**Tripeptidyl-peptidase 2 (TPP2), Gallus gallus**

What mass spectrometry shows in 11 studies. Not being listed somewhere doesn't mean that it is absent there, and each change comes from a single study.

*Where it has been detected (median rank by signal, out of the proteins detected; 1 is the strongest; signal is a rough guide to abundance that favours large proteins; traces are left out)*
  bursa of Fabricius (Gallus gallus with Reticuloendotheliosis virus)  rank 270 of 5600 (1 study)
  breast muscle  rank 220 of 1300 (1 study)
  midbrain  rank 640 of 5800 (1 study)
  DT40 cells  rank 670 of 5100 (2 studies, 430 to 910)
  embryonic fibroblasts  rank 530 of 2300 (1 study)
  chondrogenic micromass culture  rank 920 of 5900 (1 study)
  brain  rank 980 of 6300 (1 study)
  liver  rank 1400 of 3300 (2 studies, 810 to 1900)

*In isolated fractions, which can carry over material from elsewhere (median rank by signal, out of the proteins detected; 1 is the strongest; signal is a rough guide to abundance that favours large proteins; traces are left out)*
  pectoralis major muscle, sarcoplasmic reticulum  rank 100 of 1700 (1 study)